Transportin 2 (Tnpo2), Rattus norvegicus

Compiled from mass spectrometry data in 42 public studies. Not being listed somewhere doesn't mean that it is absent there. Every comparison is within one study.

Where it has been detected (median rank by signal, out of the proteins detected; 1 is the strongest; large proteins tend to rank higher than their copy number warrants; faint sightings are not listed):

- RCS cells; #410 of 3400 (1 study)
- cortical neurons; #1200 of 4700 (1 study)
- prostate; #1200 of 3900 (1 study)
- INS-1E cells; #2000 of 10000 (1 study)
- neurointermediate lobe of pituitary; #1800 of 7400 (2 studies, 1600 to 2100)
- spinal cord; #1900 of 6700 (2 studies, 1000 to 2800)
- bone marrow mesenchymal stromal cells; #2000 of 7300 (1 study)
- neocortex; #1400 of 3300 (1 study)
- cardiac fibroblasts; #1400 of 2800 (1 study)
- medial amygdala; #1800 of 4500 (1 study)
- cardiomyocytes; #1700 of 4200 (2 studies, 1600 to 1900)
- brain; #1600 of 3600 (4 studies, 1200 to 1900)
- cultured neuronal cells; #2100 of 6300 (1 study)
- NR8383 cells; #2200 of 6000 (1 study)
- PC12 cells; #1900 of 3900 (1 study)
- hippocampus; #2100 of 4600 (8 studies, middle half 1700 to 2400)
- astrocytes; #1900 of 3700 (1 study)
- oligodendrocyte precursor cells; #2300 of 3400 (1 study)
- submandibular gland; #2800 of 4700 (1 study)
- cerebral cortex; #2500 of 3900 (1 study)
- lung; #3600 of 7600 (2 studies, 3200 to 4000)
- trigeminal ganglion; #2900 of 4800 (1 study)
- testis; #3200 of 5600 (1 study)
- INS-1 cells; #3100 of 5000 (1 study)
- heart; #2900 of 4500 (2 studies, 2900 to 3000)
- primitive heart tube; #3800 of 7100 (1 study)
- frontal cortex; #3600 of 5800 (2 studies, 3300 to 3900)
- kidney; #4300 of 7600 (2 studies, 4200 to 4400)
- liver; #3800 of 5600 (2 studies, 2800 to 4800)
- heart primordium; #4600 of 7200 (1 study)

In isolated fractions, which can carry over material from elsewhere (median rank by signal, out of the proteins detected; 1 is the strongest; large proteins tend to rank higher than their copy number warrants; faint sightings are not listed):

- INS-1E cells, nucleus; #1600 of 9300 (1 study)
- INS-1E cells, cytoplasm; #1500 of 6800 (1 study)
- INS-1E cells, membranes; #2600 of 9300 (1 study)

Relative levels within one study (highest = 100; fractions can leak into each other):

- fractions of INS-1E cells: nucleus 100, cytoplasm 88, whole 54, membranes 36

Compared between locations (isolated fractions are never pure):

- Rattus norvegicus INS-1E cells; membrane fraction vs total lysate: 1.8x lower (n=3)
- Rattus norvegicus INS-1E cells; nucleus vs total lysate: 1.7x higher (n=3)